## Rhodotorula toruloides RHTO_03521 – Glutamate-rich WD repeat containing protein

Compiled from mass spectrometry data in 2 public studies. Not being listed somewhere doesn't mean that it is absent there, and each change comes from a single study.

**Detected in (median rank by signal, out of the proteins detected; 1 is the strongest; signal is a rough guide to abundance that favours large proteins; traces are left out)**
cultured cells — #1500 of 3000 (2 studies, 1300 to 1700)

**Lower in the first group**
120 h stationary phase vs 48 h exponential phase [Rhodotorula toruloides cells grown on xylose in batch bioreactors]: 1.9x (n=3)
168 h late stationary phase vs 48 h exponential phase [Rhodotorula toruloides cells grown on xylose in batch bioreactors]: 2.1x (n=3)